# orf19.10571 – Inclusion body protein, Candida albicans

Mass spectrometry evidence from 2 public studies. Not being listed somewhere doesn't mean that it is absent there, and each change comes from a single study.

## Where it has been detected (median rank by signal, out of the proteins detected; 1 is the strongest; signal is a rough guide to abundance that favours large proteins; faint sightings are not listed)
  cultured cells [#530 of 3300 (1 study)]
  bone marrow-derived macrophages (Mus musculus with Candida albicans) [#1100 of 9300 (1 study)]

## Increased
  Candida albicans SC5314 cells; YNB-NAG vs YNB minimal medium: 2.3x (n=4)
  Candida albicans SC5314 cells; Lee medium vs YNB minimal medium: 2.3x (n=4)